Title: Hexadecasphinganine

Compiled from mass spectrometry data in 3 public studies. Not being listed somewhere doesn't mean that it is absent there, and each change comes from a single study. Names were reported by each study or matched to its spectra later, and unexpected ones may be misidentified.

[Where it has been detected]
cultured cells (Trypanosoma brucei brucei) [2 studies]
red blood cells (Homo sapiens) [1 study]
red blood cells (Homo sapiens with Babesia divergens) [1 study]

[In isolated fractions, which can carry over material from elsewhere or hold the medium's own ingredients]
erythrocyte culture medium, culture medium (Homo sapiens) [1 study]
erythrocyte culture medium, culture medium (Homo sapiens with Babesia divergens) [1 study]

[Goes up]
cultured bloodstream-form Trypanosoma brucei brucei strain 427 cells; MMV688796 (0.5 µM, 5 h) vs DMSO: 2-fold (n=3)

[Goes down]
cultured bloodstream-form Trypanosoma brucei brucei strain 427 cells; MIPS15 (1 µM, 5 h) vs DMSO: 2.2-fold (n=4)